Mouse serum proteins one day after 3 Gy X-ray versus sham exposure

Mice received 3 Gy of X-rays or a sham exposure, and serum was taken from blood drawn at the eye fundus one day later for mass spectrometry. A radiation dose of this size kills many dividing cells and provokes a systemic inflammatory response, in which the liver releases acute-phase proteins into the blood.

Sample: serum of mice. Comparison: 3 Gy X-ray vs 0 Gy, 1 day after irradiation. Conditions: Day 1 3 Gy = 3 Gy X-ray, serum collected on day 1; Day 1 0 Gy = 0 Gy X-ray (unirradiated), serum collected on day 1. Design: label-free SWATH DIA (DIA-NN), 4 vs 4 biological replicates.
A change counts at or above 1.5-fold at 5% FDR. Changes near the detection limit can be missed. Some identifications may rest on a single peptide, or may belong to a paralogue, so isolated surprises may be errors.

Of 352 proteins tested, 10 were higher and 3 lower in “Day 1 3 Gy” than in “Day 1 0 Gy”.

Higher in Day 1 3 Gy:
symbol	description	fold	consistent replicates
Hp	Haptoglobin	210-fold	4/4
Saa1	Serum amyloid A-1 protein	20-fold	4/4
Apcs	Serum amyloid P-component	4.8-fold	4/4
Serpina3n	Serine protease inhibitor A3N	4.6-fold	4/4
Orm2	Alpha-1-acid glycoprotein 2	4.5-fold	4/4
Bpifa2	BPI fold-containing family A member 2	3.8-fold	4/4
Itih4	Inter alpha-trypsin inhibitor, heavy chain 4	2.2-fold	4/4
Itih3	Inter-alpha-trypsin inhibitor heavy chain H3	1.8-fold	4/4
Saa4	Serum amyloid A-4 protein	1.6-fold	4/4

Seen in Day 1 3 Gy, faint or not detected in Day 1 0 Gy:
symbol	protein	replicates detected
Saa2	Serum amyloid A-2 protein	4/4

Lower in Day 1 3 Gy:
gene or accession	protein name	fold	consistent replicates
P01878	Ig alpha chain C region	1.6-fold	4/4
P01631	Ig kappa chain V-II region 26-10	1.5-fold	4/4
Slpi	Antileukoproteinase	1.5-fold	4/4

The rises form a textbook mouse acute-phase response. Haptoglobin increases most, from barely detectable levels, with serum amyloid A-1 and A-2, serum amyloid P-component, Serpina3n, alpha-1-acid glycoprotein 2 and inter-alpha-trypsin inhibitor heavy chains also up. The increase in BPI fold-containing family A member 2, a salivary gland secretory protein, may reflect radiation injury to the salivary glands.